Title: RPL26 Ribosomal protein L26, Canis lupus [A0A5F4BTG2]

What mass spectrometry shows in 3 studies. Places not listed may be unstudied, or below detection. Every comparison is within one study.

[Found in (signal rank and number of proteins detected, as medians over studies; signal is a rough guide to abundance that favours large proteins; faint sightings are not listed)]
SI-6 cells (Canis lupus familiaris with Influenza A virus); #180 of 1300 (1 study)
MDCK cells (Canis lupus familiaris with Influenza A virus); #200 of 1300 (1 study)

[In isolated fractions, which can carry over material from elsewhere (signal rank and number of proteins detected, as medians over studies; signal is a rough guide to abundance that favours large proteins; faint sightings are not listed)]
dog uterine stromal cells, extracellular vesicles; #200 of 2200 (1 study)
duodenum, mucus; #950 of 3300 (1 study)